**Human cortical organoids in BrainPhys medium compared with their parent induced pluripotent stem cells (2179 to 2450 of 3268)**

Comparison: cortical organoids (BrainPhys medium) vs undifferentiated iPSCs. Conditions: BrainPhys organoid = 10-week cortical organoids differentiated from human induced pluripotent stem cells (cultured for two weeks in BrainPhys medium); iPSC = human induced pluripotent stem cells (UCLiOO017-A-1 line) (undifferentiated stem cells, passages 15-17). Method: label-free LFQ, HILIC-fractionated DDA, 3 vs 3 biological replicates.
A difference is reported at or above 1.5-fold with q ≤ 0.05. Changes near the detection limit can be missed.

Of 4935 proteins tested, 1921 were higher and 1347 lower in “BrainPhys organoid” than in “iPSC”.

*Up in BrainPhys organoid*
Ribosomal protein S6 kinase alpha-3 (RPS6KA3): 2.6-fold, 3/3 agree; Lysosomal alpha-glucosidase (GAA): 2.6-fold, 3/3 agree; Selenocysteine-specific elongation factor (EEFSEC): 2.6-fold, 3/3 agree; Cathepsin D (CTSD): 2.6-fold, 3/3 agree; 3-ketodihydrosphingosine reductase (KDSR): 2.6-fold, 3/3 agree; Chaperone Ric-8B (RIC8B): 2.6-fold, 2/2 agree; Ras-related protein Rab-18 (RAB18): 2.6-fold, 3/3 agree; NAD-dependent protein deacetylase sirtuin-3, mitochondrial (SIRT3): 2.6-fold, 3/3 agree; Coronin-1C (CORO1C): 2.6-fold, 3/3 agree; Diphosphoinositol polyphosphate phosphohydrolase 3-beta (NUDT11): 2.6-fold, 3/3 agree.
Septin-7 (SEPTIN7): 2.6-fold, 3/3 agree; Galactosylgalactosylxylosylprotein 3-beta-glucuronosyltransferase 3 (B3GAT3): 2.6-fold, 3/3 agree; Mitochondrial potassium channel (CCDC51): 2.6-fold, 3/3 agree; (3R)-3-hydroxyacyl-CoA dehydrogenase (HSD17B8): 2.6-fold, 3/3 agree; Putative phospholipase B-like 2 (PLBD2): 2.6-fold, 3/3 agree; GDH/6PGL endoplasmic bifunctional protein (H6PD): 2.6-fold, 3/3 agree; Polyadenylate-binding protein-interacting protein 1 (PAIP1): 2.6-fold, 3/3 agree; ATP synthase peripheral stalk subunit OSCP, mitochondrial (ATP5PO): 2.6-fold, 3/3 agree; N-acylneuraminate cytidylyltransferase (CMAS): 2.6-fold, 3/3 agree; Hamartin (TSC1): 2.6-fold, 3/3 agree.
CD59 glycoprotein (CD59): 2.6-fold, 3/3 agree; Calmodulin-regulated spectrin-associated protein 3 (CAMSAP3): 2.6-fold, 3/3 agree; Fibronectin type III and SPRY domain-containing protein 1 (FSD1): 2.6-fold, 3/3 agree; AP-1 complex subunit mu-1 (AP1M1): 2.6-fold, 3/3 agree; Quinone oxidoreductase-like protein 1 (CRYZL1): 2.6-fold, 3/3 agree; Calpain small subunit 1 (CAPNS1): 2.5-fold, 2/2 agree; E3 ubiquitin-protein ligase UBR3 (UBR3): 2.5-fold, 3/3 agree; Gigaxonin (GAN): 2.5-fold, 3/3 agree; Lysosomal acid phosphatase (ACP2): 2.5-fold, 3/3 agree; La-related protein 6 (LARP6): 2.5-fold, 3/3 agree.
Endophilin-B2 (SH3GLB2): 2.5-fold, 3/3 agree; Tetratricopeptide repeat protein 5 (TTC5): 2.5-fold, 3/3 agree; Charged multivesicular body protein 2a (CHMP2A): 2.5-fold, 3/3 agree; Protein FAM210A (FAM210A): 2.5-fold, 3/3 agree; Leucyl-cystinyl aminopeptidase (LNPEP): 2.5-fold, 3/3 agree; Serine hydrolase BPHL (BPHL): 2.5-fold, 3/3 agree; UMP-CMP kinase (CMPK1): 2.5-fold, 3/3 agree; Ras-related protein Ral-B (RALB): 2.5-fold, 3/3 agree; Bleomycin hydrolase (BLMH): 2.5-fold, 3/3 agree; Forkhead box protein K1 (FOXK1): 2.5-fold, 3/3 agree.
Glycosaminoglycan xylosylkinase (FAM20B): 2.5-fold, 2/2 agree; NADH dehydrogenase [ubiquinone] 1 alpha subcomplex subunit 2 (NDUFA2): 2.5-fold, 3/3 agree; Importin-13 (IPO13): 2.5-fold, 3/3 agree; Ras-related protein Rab-33B (RAB33B): 2.5-fold, 3/3 agree; Corrinoid adenosyltransferase MMAB (MMAB): 2.5-fold, 3/3 agree; NEDD8-activating enzyme E1 regulatory subunit (NAE1): 2.5-fold, 3/3 agree; Voltage-dependent calcium channel subunit alpha-2/delta-2 (CACNA2D2): 2.5-fold, 2/2 agree; Phospholipid hydroperoxide glutathione peroxidase GPX4 (GPX4): 2.5-fold, 3/3 agree; ATP-binding cassette sub-family B member 6 (ABCB6): 2.5-fold, 3/3 agree; 3-oxoacyl-[acyl-carrier-protein] reductase (CBR4): 2.5-fold, 3/3 agree.
Ras-related protein Rab-8B (RAB8B): 2.5-fold, 3/3 agree; Trifunctional enzyme subunit beta, mitochondrial (HADHB): 2.5-fold, 3/3 agree; Heterogeneous nuclear ribonucleoprotein U-like protein 2 (HNRNPUL2): 2.5-fold, 3/3 agree; Aspartate aminotransferase, cytoplasmic (GOT1): 2.5-fold, 3/3 agree; Serine/threonine-protein kinase TBK1 (TBK1): 2.5-fold, 3/3 agree; Glyoxylate reductase/hydroxypyruvate reductase (GRHPR): 2.4-fold, 3/3 agree; cAMP-dependent protein kinase type II-alpha regulatory subunit (PRKAR2A): 2.4-fold, 3/3 agree; Vacuolar protein sorting-associated protein 45 (VPS45): 2.4-fold, 3/3 agree; Cytochrome b-c1 complex subunit 2, mitochondrial (UQCRC2): 2.4-fold, 3/3 agree; EARP and GARP complex-interacting protein 1 (EIPR1): 2.4-fold, 3/3 agree.
Uncharacterized protein KIAA0930 (KIAA0930): 2.4-fold, 3/3 agree; Palmitoyl-protein thioesterase ABHD10, mitochondrial (ABHD10): 2.4-fold, 3/3 agree; Galactokinase (GALK1): 2.4-fold, 3/3 agree; TBC1 domain family member 9B (TBC1D9B): 2.4-fold, 3/3 agree; FHF complex subunit HOOK-interacting protein 1B (FHIP1B): 2.4-fold, 3/3 agree; Small ribosomal subunit protein mS34 (MRPS34): 2.4-fold, 3/3 agree; Geranylgeranyl pyrophosphate synthase (GGPS1): 2.4-fold, 3/3 agree; Serine--tRNA ligase, cytoplasmic (SARS1): 2.4-fold, 3/3 agree; VIP36-like protein (LMAN2L): 2.4-fold, 3/3 agree; Lipase maturation factor 2 (LMF2): 2.4-fold, 3/3 agree.
Diacylglycerol kinase zeta (DGKZ): 2.4-fold, 3/3 agree; Acyl-coenzyme A thioesterase 9, mitochondrial (ACOT9): 2.4-fold, 3/3 agree; Cation-dependent mannose-6-phosphate receptor (M6PR): 2.4-fold, 3/3 agree; NADH dehydrogenase [ubiquinone] 1 alpha subcomplex assembly factor 4 (NDUFAF4): 2.4-fold, 3/3 agree; Synaptobrevin homolog YKT6 (YKT6): 2.4-fold, 3/3 agree; Cytohesin-2 (CYTH2): 2.4-fold, 3/3 agree; Heparan sulfate 2-O-sulfotransferase 1 (HS2ST1): 2.4-fold, 3/3 agree; 5'-nucleotidase domain-containing protein 2 (NT5DC2): 2.4-fold, 3/3 agree; Transmembrane protein 106B (TMEM106B): 2.4-fold, 3/3 agree; Exocyst complex component 1 (EXOC1): 2.4-fold, 3/3 agree.
Cadherin-2 (CDH2): 2.4-fold, 3/3 agree; Exocyst complex component 6B (EXOC6B): 2.4-fold, 3/3 agree; KH domain-containing, RNA-binding, signal transduction-associated protein 3 (KHDRBS3): 2.4-fold, 3/3 agree; Phosphatidylinositol-3-phosphate phosphatase MTMR1 (MTMR1): 2.4-fold, 3/3 agree; Elongation factor Tu, mitochondrial (TUFM): 2.4-fold, 3/3 agree; Cysteine desulfurase (NFS1): 2.3-fold, 3/3 agree; Sigma intracellular receptor 2 (TMEM97): 2.3-fold, 3/3 agree; Alpha-soluble NSF attachment protein (NAPA): 2.3-fold, 3/3 agree; Phosphatidylinositol-3-phosphate phosphatase MTMR7 (MTMR7): 2.3-fold, 3/3 agree; NADH dehydrogenase [ubiquinone] 1 beta subcomplex subunit 9 (NDUFB9): 2.3-fold, 3/3 agree.
GTP-binding protein Rheb (RHEB): 2.3-fold, 3/3 agree; Protein C-mannosyl-transferase DPY19L3 (DPY19L3): 2.3-fold, 2/2 agree; Ankyrin repeat domain-containing protein 50 (ANKRD50): 2.3-fold, 3/3 agree; Adenylyltransferase and sulfurtransferase MOCS3 (MOCS3): 2.3-fold, 3/3 agree; Actin related protein 2/3 complex subunit 1A (ARPC1A): 2.3-fold, 3/3 agree; Aldehyde dehydrogenase family 3 member A2 (ALDH3A2): 2.3-fold, 3/3 agree; Glutathione peroxidase 7 (GPX7): 2.3-fold, 2/2 agree; Zinc finger FYVE domain-containing protein 1 (ZFYVE1): 2.3-fold, 3/3 agree; Heparan-sulfate 6-O-sulfotransferase 1 (HS6ST1): 2.3-fold, 3/3 agree; 1-phosphatidylinositol 4,5-bisphosphate phosphodiesterase delta-1 (PLCD1): 2.3-fold, 3/3 agree.
Mitochondrial carrier homolog 1 (MTCH1): 2.3-fold, 3/3 agree; NADH-ubiquinone oxidoreductase 75 kDa subunit, mitochondrial (NDUFS1): 2.3-fold, 3/3 agree; WD repeat and FYVE domain-containing protein 3 (WDFY3): 2.3-fold, 3/3 agree; WD repeat-containing protein 41 (WDR41): 2.3-fold, 3/3 agree; Protein phosphatase 1A (PPM1A): 2.3-fold, 3/3 agree; Myelin protein zero-like protein 1 (MPZL1): 2.3-fold, 3/3 agree; Capping protein-inhibiting regulator of actin dynamics (CRACD): 2.3-fold, 3/3 agree; UDP-N-acetylhexosamine pyrophosphorylase-like protein 1 (UAP1L1): 2.3-fold, 3/3 agree; Leucine carboxyl methyltransferase 1 (LCMT1): 2.3-fold, 3/3 agree; Glycerol-3-phosphate acyltransferase 4 (GPAT4): 2.3-fold, 3/3 agree.
Galectin-3-binding protein (LGALS3BP): 2.3-fold, 3/3 agree; Cytochrome b-c1 complex subunit Rieske, mitochondrial (UQCRFS1/UQCRFS1P1): 2.3-fold, 3/3 agree; Sterol carrier protein 2 (SCP2): 2.3-fold, 3/3 agree; Retrotransposon Gag-like protein 8C (RTL8C/RTL8B): 2.3-fold, 2/2 agree; Protocadherin Fat 3 (FAT3): 2.3-fold, 3/3 agree; Protein-L-isoaspartate(D-aspartate) O-methyltransferase (PCMT1): 2.3-fold, 3/3 agree; Tyrosine-protein phosphatase non-receptor type 9 (PTPN9): 2.3-fold, 3/3 agree; Mitochondrial import inner membrane translocase subunit Tim9 (TIMM9): 2.3-fold, 3/3 agree; Signal peptide peptidase (HM13): 2.3-fold, 3/3 agree; 26S proteasome non-ATPase regulatory subunit 12 (PSMD12): 2.3-fold, 3/3 agree.
Gamma-aminobutyric acid receptor-associated protein-like 2 (GABARAPL2): 2.3-fold, 3/3 agree; Mitochondrial potassium channel ATP-binding subunit (ABCB8): 2.3-fold, 3/3 agree; Hepatoma-derived growth factor-related protein 3 (HDGFL3): 2.3-fold, 3/3 agree; Adenosine kinase (ADK): 2.3-fold, 3/3 agree; Serine/threonine-protein kinase MRCK beta (CDC42BPB): 2.3-fold, 3/3 agree; Propionyl-CoA carboxylase alpha chain, mitochondrial (PCCA): 2.3-fold, 3/3 agree; Annexin A1 (ANXA1): 2.3-fold, 3/3 agree; Core histone macro-H2A.1 (MACROH2A1): 2.3-fold, 3/3 agree; Nuclease EXOG, mitochondrial (EXOG): 2.2-fold, 3/3 agree; ATP-binding cassette sub-family D member 3 (ABCD3): 2.2-fold, 3/3 agree.
Beta-adrenergic receptor kinase 1 (GRK2): 2.2-fold, 3/3 agree; Mitochondrial ornithine transporter 1 (SLC25A15): 2.2-fold, 3/3 agree; Charged multivesicular body protein 1a (CHMP1A): 2.2-fold, 3/3 agree; Cell adhesion molecule 1 (CADM1): 2.2-fold, 3/3 agree; DnaJ homolog subfamily C member 5 (DNAJC5): 2.2-fold, 3/3 agree; Peroxisomal 2,4-dienoyl-CoA reductase [(3E)-enoyl-CoA-producing] (DECR2): 2.2-fold, 3/3 agree.

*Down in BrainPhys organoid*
Phosphopentomutase (PGM2): 3.1-fold, 3/3 agree; Multifunctional procollagen lysine hydroxylase and glycosyltransferase LH3 (PLOD3): 3.1-fold, 3/3 agree; Fatty acyl-CoA reductase 1 (FAR1): 3.1-fold, 3/3 agree; Integrator complex subunit 3 (INTS3): 3-fold, 2/2 agree; Serine/threonine-protein kinase WNK1 (WNK1): 3-fold, 3/3 agree; Nucleoporin p58/p45 (NUP58): 3-fold, 3/3 agree; Ubiquitin carboxyl-terminal hydrolase 34 (USP34): 3-fold, 2/2 agree; SWI/SNF-related matrix-associated actin-dependent regulator of chromatin subfamily D member 1 (SMARCD1): 3-fold, 3/3 agree; Cystathionine beta-synthase (CBS): 3-fold, 3/3 agree; Centromere/kinetochore protein zw10 homolog (ZW10): 3-fold, 3/3 agree; Glycolipid transfer protein (GLTP): 3-fold, 3/3 agree; Proteasome subunit alpha type-2 (PSMA2): 3-fold, 3/3 agree; Cell division cycle protein 23 homolog (CDC23): 3-fold, 3/3 agree; Small ribosomal subunit protein uS5 (RPS2): 3-fold, 3/3 agree; Replication protein A 32 kDa subunit (RPA2): 3-fold, 2/2 agree; Golgi integral membrane protein 4 (GOLIM4): 3-fold, 3/3 agree; Perilipin-3 (PLIN3): 3-fold, 3/3 agree; RNA-binding protein 12 (RBM12): 3-fold, 3/3 agree; RISC-loading complex subunit TARBP2 (TARBP2): 3-fold, 2/2 agree; UBX domain-containing protein 1 (UBXN1): 3-fold, 3/3 agree; Cyclic AMP-responsive element-binding protein 1 (CREB1): 3-fold, 2/2 agree; SWI/SNF-related matrix-associated actin-dependent regulator of chromatin subfamily B member 1 (SMARCB1): 3-fold, 3/3 agree; Tumor protein D54 (TPD52L2): 3-fold, 3/3 agree; Ribosomal protein S6 kinase alpha-1 (RPS6KA1): 3-fold, 3/3 agree; Origin recognition complex subunit 5 (ORC5): 3-fold, 2/2 agree; Cytosolic iron-sulfur assembly component 2B (CIAO2B): 3-fold, 3/3 agree; Hsp70-binding protein 1 (HSPBP1): 3-fold, 3/3 agree; RalBP1-associated Eps domain-containing protein 1 (REPS1): 3-fold, 3/3 agree.
Mitofusin-1 (MFN1): 3-fold, 3/3 agree; Anion exchange protein 2 (SLC4A2): 2.9-fold, 2/2 agree; Reticulocalbin-1 (RCN1): 2.9-fold, 3/3 agree; Tyrosine-protein kinase Lyn (LYN): 2.9-fold, 3/3 agree; B-cell receptor-associated protein 31 (BCAP31): 2.9-fold, 3/3 agree; S-adenosylmethionine synthase isoform type-2 (MAT2A): 2.9-fold, 3/3 agree; HLA class I histocompatibility antigen, A alpha chain (HLA-A): 2.9-fold, 3/3 agree; General transcription factor 3C polypeptide 2 (GTF3C2): 2.9-fold, 3/3 agree; Kanadaptin (SLC4A1AP): 2.9-fold, 3/3 agree; Adenylosuccinate synthetase isozyme 2 (ADSS2): 2.9-fold, 3/3 agree; Ubiquitin carboxyl-terminal hydrolase 39 (USP39): 2.9-fold, 3/3 agree; Serine/arginine-rich splicing factor 11 (SRSF11): 2.9-fold, 3/3 agree; Proteasome subunit beta type-6 (PSMB6): 2.9-fold, 3/3 agree; Telomere length regulation protein TEL2 homolog (TELO2): 2.9-fold, 2/2 agree; Mitochondrial Rho GTPase 2 (RHOT2): 2.9-fold, 3/3 agree; DnaJ homolog subfamily B member 12 (DNAJB12): 2.9-fold, 2/2 agree; DNA-directed RNA polymerase II subunit RPB3 (POLR2C): 2.9-fold, 3/3 agree; SUMO-activating enzyme subunit 1 (SAE1): 2.8-fold, 3/3 agree; Tubulin gamma-1 chain (TUBG1/TUBG2): 2.8-fold, 3/3 agree; MYND-type zinc finger-containing chromatin reader ZMYND8 (ZMYND8): 2.8-fold, 3/3 agree; Large ribosomal subunit protein uL29 (RPL35): 2.8-fold, 3/3 agree; Zinc finger MYM-type protein 3 (ZMYM3): 2.8-fold, 2/2 agree; Polyadenylate-binding protein 4 (PABPC4): 2.8-fold, 3/3 agree; Procollagen-lysine,2-oxoglutarate 5-dioxygenase 1 (PLOD1): 2.8-fold, 3/3 agree; Probable RNA-binding protein EIF1AD (EIF1AD): 2.8-fold, 3/3 agree; THO complex subunit 5 (THOC5): 2.8-fold, 3/3 agree; Polyadenylate-binding protein 2 (PABPN1): 2.8-fold, 3/3 agree; Far upstream element-binding protein 2 (KHSRP): 2.8-fold, 3/3 agree.
Leukotriene A-4 hydrolase (LTA4H): 2.8-fold, 3/3 agree; BPTF-associated chromatin complex component 1 (BACC1): 2.8-fold, 3/3 agree; GMP synthase [glutamine-hydrolyzing] (GMPS): 2.8-fold, 3/3 agree; THO complex subunit 6 (THOC6): 2.8-fold, 3/3 agree; RNA-binding protein 25 (RBM25): 2.8-fold, 3/3 agree; Heterogeneous nuclear ribonucleoprotein M (HNRNPM): 2.8-fold, 3/3 agree; MICAL-like protein 1 (MICALL1): 2.8-fold, 2/2 agree; Moesin (MSN): 2.8-fold, 3/3 agree; NCK-interacting protein with SH3 domain (NCKIPSD): 2.8-fold, 3/3 agree; Nuclear pore complex protein Nup107 (NUP107): 2.8-fold, 3/3 agree; NHP2-like protein 1 (SNU13): 2.8-fold, 3/3 agree; Phosphomannomutase 2 (PMM2): 2.8-fold, 3/3 agree; Fatty acid synthase (FASN): 2.8-fold, 3/3 agree; Dynein axonemal assembly factor 10 (DNAAF10): 2.8-fold, 3/3 agree; Thyroid hormone receptor-associated protein 3 (THRAP3): 2.8-fold, 3/3 agree; Vigilin (HDLBP): 2.8-fold, 3/3 agree; Heterogeneous nuclear ribonucleoprotein A1 (HNRNPA1/HNRNPA1L2): 2.8-fold, 3/3 agree; Small ribosomal subunit protein eS1 (RPS3A): 2.8-fold, 3/3 agree; Endoribonuclease Dicer (DICER1): 2.8-fold, 3/3 agree; E3 ubiquitin-protein ligase BRE1B (RNF40): 2.8-fold, 3/3 agree; CXXC motif containing zinc binding protein (CZIB): 2.8-fold, 3/3 agree; Eukaryotic translation initiation factor 3 subunit D (EIF3D): 2.8-fold, 3/3 agree; DENN domain-containing protein 4C (DENND4C): 2.8-fold, 3/3 agree; Large ribosomal subunit protein uL4 (RPL4): 2.7-fold, 3/3 agree; Breast cancer anti-estrogen resistance protein 1 (BCAR1): 2.7-fold, 3/3 agree; m7GpppX diphosphatase (DCPS): 2.7-fold, 3/3 agree; Glutamine--fructose-6-phosphate aminotransferase [isomerizing] 1 (GFPT1): 2.7-fold, 3/3 agree; Insulin-like growth factor 1 receptor (IGF1R): 2.7-fold, 2/2 agree.
Protein disulfide-isomerase A4 (PDIA4): 2.7-fold, 3/3 agree; Vinexin (SORBS3): 2.7-fold, 3/3 agree; Sorting nexin-9 (SNX9): 2.7-fold, 3/3 agree; Symplekin (SYMPK): 2.7-fold, 3/3 agree; Protein Hook homolog 1 (HOOK1): 2.7-fold, 3/3 agree; Histone acetyltransferase KAT7 (KAT7): 2.7-fold, 3/3 agree; Adenylate kinase 2, mitochondrial (AK2): 2.7-fold, 3/3 agree; Ribosomal protein uL30-like (RPL7L1): 2.7-fold, 3/3 agree; E3 ubiquitin-protein ligase ZNF598 (ZNF598): 2.7-fold, 3/3 agree; DNA-directed RNA polymerase II subunit RPB7 (POLR2G): 2.7-fold, 2/2 agree; Chromobox protein homolog 1 (CBX1): 2.7-fold, 3/3 agree; Delta(24)-sterol reductase (DHCR24): 2.7-fold, 3/3 agree; Nucleoporin NDC1 (NDC1): 2.7-fold, 2/2 agree; C-1-tetrahydrofolate synthase, cytoplasmic (MTHFD1): 2.7-fold, 3/3 agree; Melanoma-associated antigen D2 (MAGED2): 2.7-fold, 3/3 agree; E3 ubiquitin/ISG15 ligase TRIM25 (TRIM25): 2.7-fold, 3/3 agree; Dual specificity mitogen-activated protein kinase kinase 7 (MAP2K7): 2.7-fold, 3/3 agree; Phosphatidylinositol 3,4,5-trisphosphate 5-phosphatase 2 (INPPL1): 2.7-fold, 3/3 agree; Terminal uridylyltransferase 7 (TUT7): 2.7-fold, 3/3 agree; Heterogeneous nuclear ribonucleoprotein A3 (HNRNPA3): 2.7-fold, 3/3 agree; RNA-binding protein 34 (RBM34): 2.7-fold, 2/2 agree; KH domain-containing RNA-binding protein QKI (QKI): 2.7-fold, 3/3 agree; Uridine-cytidine kinase 2 (UCK2): 2.7-fold, 3/3 agree; Leucine-rich repeat and WD repeat-containing protein 1 (LRWD1): 2.6-fold, 3/3 agree; Nascent polypeptide-associated complex subunit alpha (NACA): 2.6-fold, 3/3 agree; 60S ribosome subunit biogenesis protein NIP7 homolog (NIP7): 2.6-fold, 3/3 agree; Transketolase (TKT): 2.6-fold, 3/3 agree; eEF1A lysine and N-terminal methyltransferase (METTL13): 2.6-fold, 3/3 agree.
Peroxisomal ATPase PEX1 (PEX1): 2.6-fold, 2/2 agree; Melanoma-associated antigen D4 (MAGED4): 2.6-fold, 3/3 agree; Collagen alpha-1(VI) chain (COL6A1): 2.6-fold, 3/3 agree; RNA polymerase II subunit A C-terminal domain phosphatase SSU72 (SSU72): 2.6-fold, 3/3 agree; Zinc finger protein 574 (ZNF574): 2.6-fold, 2/2 agree; Coiled-coil domain-containing protein 50 (CCDC50): 2.6-fold, 3/3 agree; Bcl-2-associated transcription factor 1 (BCLAF1): 2.6-fold, 3/3 agree; Transducin-like enhancer protein 3 (TLE3): 2.6-fold, 3/3 agree; Zyxin (ZYX): 2.6-fold, 3/3 agree; Ribosomal RNA small subunit methyltransferase NEP1 (EMG1): 2.6-fold, 2/2 agree; Aldehyde dehydrogenase family 16 member A1 (ALDH16A1): 2.6-fold, 3/3 agree; Double-stranded RNA-specific adenosine deaminase (ADAR): 2.6-fold, 3/3 agree; La-related protein 1 (LARP1): 2.6-fold, 3/3 agree; E3 ubiquitin-protein transferase MAEA (MAEA): 2.6-fold, 2/2 agree; Protocadherin Fat 1 (FAT1): 2.6-fold, 3/3 agree; X-ray repair cross-complementing protein 6 (XRCC6): 2.6-fold, 3/3 agree; Zinc finger Ran-binding domain-containing protein 2 (ZRANB2): 2.6-fold, 3/3 agree; Integrin alpha-5 (ITGA5): 2.6-fold, 2/2 agree; Eukaryotic translation initiation factor 3 subunit C (EIF3C/EIF3CL): 2.6-fold, 3/3 agree; Myeloid differentiation primary response protein MyD88 (MYD88): 2.6-fold, 3/3 agree; DNA-directed RNA polymerase II subunit RPB2 (POLR2B): 2.6-fold, 3/3 agree; Dehydrogenase/reductase SDR family member 6 (BDH2): 2.6-fold, 3/3 agree; DNA methyltransferase 1-associated protein 1 (DMAP1): 2.6-fold, 3/3 agree; Transcription intermediary factor 1-beta (TRIM28): 2.6-fold, 3/3 agree.